== Oryza sativa Os05g0490700 protein (Os05g0490700) ==

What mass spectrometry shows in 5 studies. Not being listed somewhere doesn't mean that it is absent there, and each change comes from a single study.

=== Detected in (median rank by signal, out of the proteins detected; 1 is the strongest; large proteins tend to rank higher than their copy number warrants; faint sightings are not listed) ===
leaf | no. 1700 of 7500 (3 studies, 910 to 2000)
shoot (Oryza sativa with Rhizoctonia solani) | no. 1900 of 4300 (1 study)
shoot | no. 1900 of 4300 (1 study)
seedling | no. 2000 of 4200 (1 study)
seed | no. 2600 of 6000 (1 study)

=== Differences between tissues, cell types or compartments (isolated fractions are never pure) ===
seed vs leaf — Oryza sativa — 1.8× lower (n=3)